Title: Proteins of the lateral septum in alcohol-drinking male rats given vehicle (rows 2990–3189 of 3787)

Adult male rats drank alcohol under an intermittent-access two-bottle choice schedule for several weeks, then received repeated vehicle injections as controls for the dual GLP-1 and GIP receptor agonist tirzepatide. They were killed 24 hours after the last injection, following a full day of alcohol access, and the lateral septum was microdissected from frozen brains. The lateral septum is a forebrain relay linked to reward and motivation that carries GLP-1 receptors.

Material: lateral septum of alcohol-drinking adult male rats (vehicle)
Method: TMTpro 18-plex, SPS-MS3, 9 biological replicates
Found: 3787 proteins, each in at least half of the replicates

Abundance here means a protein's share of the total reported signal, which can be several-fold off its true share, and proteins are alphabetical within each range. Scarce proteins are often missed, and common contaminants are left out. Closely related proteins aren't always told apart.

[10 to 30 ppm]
ATP-binding cassette subfamily G member 4 (Abcg4)
Alpha/beta hydrolase domain-containing protein 17B (Abhd17b)
Adhesion G protein-coupled receptor L2 (Adgrl2)
Adipose-secreted signaling protein (Adissp)
Aldo-keto reductase family 1 member B7 (Akr1b7)
AKT-interacting protein (Aktip)
Aldehyde dehydrogenase family 3 member B1 (Aldh3b1)
Ankyrin repeat domain-containing protein 46 (Ankrd46)
Aryl hydrocarbon receptor nuclear translocator 2 (Arnt2)
Actin-related protein 2/3 complex subunit 1B (Arpc1b)
Renin receptor (Atp6ap2)
Lipid droplet-regulating VLDL assembly factor AUP1 (Aup1)
Beta-1,4 N-acetylgalactosaminyltransferase 1 (B4galnt1)
BAG family molecular chaperone regulator 1 (Bag1)
B box and SPRY domain-containing protein (Bspry)
C4b-binding protein alpha chain (C4bpa)
Carbonic anhydrase 3 (Ca3)
Voltage-dependent L-type calcium channel subunit beta-3 (Cacnb3)
CDK2-associated and cullin domain-containing protein 1 (Cacul1)
Calcium-regulated heat stable protein 1 (Carhsp1)
Capping protein, Arp2/3 and myosin-I linker protein 3 (Carmil3)
CD48 antigen (Cd48)
Cdc42 effector protein 2 (Cdc42ep2)
Cadherin-4 (Cdh4)
Cyclin-dependent kinase 5 activator 1 (Cdk5r1)
Cyclin-dependent kinase 9 (Cdk9)
Centrosomal protein of 104 kDa (Cep104)
Chromodomain-helicase-DNA-binding protein 8 (Chd8)
Choline kinase alpha (Chka)
Probable cytosolic iron-sulfur protein assembly protein CIAO1 (Ciao1)
H(+)/Cl(-) exchange transporter 5 (Clcn5)
CAP-Gly domain-containing linker protein 4 (Clip4)
Methylosome subunit pICln (Clns1a)
Beta-Ala-His dipeptidase (Cndp1)
Coronin-6 (Coro6)
Cellular retinoic acid-binding protein 1 (Crabp1)
Peroxisomal carnitine O-octanoyltransferase (Crot)
Casein kinase I isoform gamma-1 (Csnk1g1)
Beta-catenin-like protein 1 (Ctnnbl1)
Cathepsin Z (Ctsz)
Cytoplasmic tRNA 2-thiolation protein 2 (Ctu2)
Cullin-7 (Cul7)
Coxsackievirus and adenovirus receptor homolog (Cxadr)
DCN1-like protein 3 (Dcun1d3)
Epithelial discoidin domain-containing receptor 1 (Ddr1)
Rho GTPase-activating protein 7 (Dlc1)
DnaJ homolog subfamily C member 2 (Dnajc2)
DnaJ homolog subfamily C member 27 (Dnajc27)
Deoxyhypusine hydroxylase (Dohh)
tRNA-dihydrouridine(47) synthase [NAD(P)(+)]-like (Dus3l)
Probable RNA-binding protein EIF1AD (Eif1ad)
eIF-2-alpha kinase GCN2 (Eif2ak4)
Translation initiation factor eIF2B subunit epsilon (Eif2b5)
Zinc phosphodiesterase ELAC protein 2 (Elac2)
Autotaxin (Enpp2)
Band 4.1-like protein 5 (Epb41l5)
Ephrin type-A receptor 6 (Epha6)
Endothelial cell-selective adhesion molecule (Esam)
Protein lifeguard 2 (Faim2)
Protein FAM110B (Fam110b)
Fatty acyl-CoA reductase 1 (Far1)
FAST kinase domain-containing protein 2, mitochondrial (Fastkd2)
F-box/LRR-repeat protein 20 (Fbxl20)
Fibroblast growth factor 1 (Fgf1)
Fibroblast growth factor 2 (Fgf2)
FK506-binding protein-like (Fkbpl)
Flavin-containing monooxygenase 1 (Fmo1)
Gamma-aminobutyric acid receptor subunit beta-3 (Gabrb3)
Gamma-aminobutyric acid receptor subunit gamma-1 (Gabrg1)
Glutathione hydrolase 1 proenzyme (Ggt1)
Golgi reassembly-stacking protein 1 (Gorasp1)
Golgi SNAP receptor complex member 1 (Gosr1)
Golgi SNAP receptor complex member 2 (Gosr2)
Glypican-3 (Gpc3)
Growth factor receptor-bound protein 14 (Grb14)
Transcription initiation factor IIA subunit 2 (Gtf2a2)
GTP-binding protein 4 (Gtpbp4)
Histone H1.1 (H1-1)
Potassium/sodium hyperpolarization-activated cyclic nucleotide-gated channel 3 (Hcn3)
Human immunodeficiency virus type I enhancer-binding protein 2 homolog (Hivep2)
Neuron-specific calcium-binding protein hippocalcin (Hpca)
NF-kappa-B essential modulator (Ikbkg)
Inosine-5'-monophosphate dehydrogenase 1 (Impdh1)
Phosphatidylinositol polyphosphate 5-phosphatase type IV (Inpp5e)
Jupiter microtubule associated homolog 2 (Jpt2)
Potassium voltage-gated channel subfamily A member 2 (Kcna2)
Potassium voltage-gated channel subfamily A member 6 (Kcna6)
Voltage-gated inwardly rectifying potassium channel KCNH2 (Kcnh2)
A-type potassium channel modulatory protein KCNIP1 (Kcnip1)
Delta(14)-sterol reductase LBR (Lbr)
LIM domain kinase 1 (Limk1)
Leucine-rich repeat and fibronectin type-III domain-containing protein 2 (Lrfn2)
Large subunit GTPase 1 homolog (Lsg1)
LYR motif-containing protein 9 (Lyrm9)
Protein LZIC (Lzic)
Beta-mannosidase (Manba)
Megakaryocyte-associated tyrosine-protein kinase (Matk)
Mitochondrial antiviral-signaling protein (Mavs)
Protein max (Max)
MAM domain-containing glycosylphosphatidylinositol anchor protein 1 (Mdga1)
Microsomal glutathione S-transferase 1 (Mgst1)
Mitochondrial dynamics protein MID51 (Mief1)
Muskelin (Mkln1)
MORN repeat-containing protein 4 (Morn4)
Large ribosomal subunit protein bL17m (Mrpl17)
Large ribosomal subunit protein mL46 (Mrpl46)
Ribosome-recycling factor, mitochondrial (Mrrf)
Phosphatidylinositol-3,5-bisphosphate 3-phosphatase MTMR3 (Mtmr3)
Musculoskeletal embryonic nuclear protein 1 (Mustn1)
N-alpha-acetyltransferase 11 (Naa11)
Nucleoporin NDC1 (Ndc1)
NIF3-like protein 1 (Nif3l1)
Nucleolar protein 16 (Nop16)
Nitric oxide synthase 3 (Nos3)
Nuclear pore membrane glycoprotein 210 (Nup210)
Nucleoporin p58/p45 (Nup58)
Origin recognition complex subunit 4 (Orc4)
RT1 class I histocompatibility antigen, AA alpha chain (P16391)
Ig gamma-2C chain C region (P20762)
Prolyl 4-hydroxylase subunit alpha-1 (P4ha1)
Protein PAT1 homolog 1 (Patl1)
Protocadherin alpha-4 (Pcdha4)
Choline-phosphate cytidylyltransferase A (Pcyt1a)
Platelet-derived growth factor receptor beta (Pdgfrb)
Peroxisomal targeting signal 1 receptor (Pex5)
Pleckstrin homology-like domain family A member 3 (Phlda3)
Phytanoyl-CoA dioxygenase, peroxisomal (Phyh)
Plakophilin-2 (Pkp2)
1-phosphatidylinositol 4,5-bisphosphate phosphodiesterase beta-3 (Plcb3)
5'-3' exonuclease PLD3 (Pld3)
Pleckstrin homology domain-containing family G member 5 (Plekhg5)
Patatin-like phospholipase domain-containing protein 7 (Pnpla7)
Serine/threonine-protein phosphatase 4 catalytic subunit (Ppp4c)
Serine/threonine-protein phosphatase 4 regulatory subunit 1 (Ppp4r1)
Polyglutamine-binding protein 1 (Pqbp1)
Serine/threonine-protein kinase D1 (Prkd1)
Protein arginine N-methyltransferase 7 (Prmt7)
Mitochondrial ribonuclease P catalytic subunit (Prorp)
Proteasome subunit beta type-8 (Psmb8)
Receptor-type tyrosine-protein phosphatase-like N (Ptprn)
Pituitary tumor-transforming gene 1 protein-interacting protein (Pttg1ip)
PX domain-containing protein kinase-like protein (Pxk)
UPF0235 protein C15orf40 homolog (Q505I4)
Protein C1orf43 homolog (Q5XII8)
Nicotinate-nucleotide pyrophosphorylase [carboxylating] (Qprt)
RanBP-type and C3HC4-type zinc finger-containing protein 1 (Rbck1)
RNA-binding protein 10 (Rbm10)
RNA-binding protein 5 (Rbm5)
Reelin (Reln)
Regulator of G-protein signaling 10 (Rgs10)
Regulator of G-protein signaling 3 (Rgs3)
Inactive rhomboid protein 1 (Rhbdf1)
Regulator of microtubule dynamics protein 2 (Rmdn2)
E3 ubiquitin-protein ligase RNF34 (Rnf34)
RNA-binding protein with serine-rich domain 1 (Rnps1)
Small ribosomal subunit protein uS10 (Rps20)
Ubiquitin-ribosomal protein eS31 fusion protein (Rps27a)
Reticulon-4 receptor-like 1 (Rtn4rl1)
Sphingosine 1-phosphate receptor 1 (S1pr1)
Sphingosine 1-phosphate receptor 5 (S1pr5)
Sterile alpha motif domain-containing protein 14 (Samd14)
Protein strawberry notch homolog 1 (Sbno1)
Stearoyl-CoA desaturase 2 (Scd2)
Protein transport protein Sec61 subunit alpha isoform 1 (Sec61a1)
Serine incorporator 5 (Serinc5)
Serine protease inhibitor A3M (Serpina3m)
SH3 domain-binding protein 1 (Sh3bp1)
SH3 domain-binding protein 5 (Sh3bp5)
E3 ubiquitin-protein ligase SH3RF1 (Sh3rf1)
Sonic hedgehog protein (Shh)
SID1 transmembrane family member 1 (Sidt1)
Sodium/potassium/calcium exchanger 3 (Slc24a3)
Slit homolog 1 protein (Slit1)
SWI/SNF-related matrix-associated actin-dependent regulator of chromatin subfamily E member 1 (Smarce1)
Sprouty-related, EVH1 domain-containing protein 2 (Spred2)
Splicing regulatory glutamine/lysine-rich protein 1 (Srek1)
CST complex subunit STN1 (Stn1)
Syntaxin-2 (Stx2)
Surfeit locus protein 1 (Surf1)
Synaptotagmin-13 (Syt13)
SUZ RNA-binding domain-containing (Szrd1)
Transcription elongation factor, mitochondrial (Tefm)
Transforming growth factor beta-2 proprotein (Tgfb2)
Transducin-like enhancer protein 4 (Tle4)
TLE family member 5 (Tle5)
Transmembrane protein 186 (Tmem186)
Transmembrane protein 245 (Tmem245)
Transmembrane protein 41B (Tmem41b)
Transmembrane and ubiquitin-like domain-containing protein 1 (Tmub1)
Torsin-1A (Tor1a)
Tetratricopeptide repeat protein 9C (Ttc9c)
Ubiquitin-associated protein 1 (Ubap1)
Ubiquitin-conjugating enzyme E2 G1 (Ube2g1)
2-hydroxyacylsphingosine 1-beta-galactosyltransferase (Ugt8)
Vesicle-associated membrane protein 2 (Vamp2)
Proto-oncogene vav (Vav1)
Endoplasmic reticulum membrane adapter protein XK (Xk)
Tyrosine-protein kinase Yes (Yes1)
Zinc finger CCCH domain-containing protein 18 (Zc3h18)
Cytoplasmic 60S subunit biogenesis factor ZNF622 (Znf622)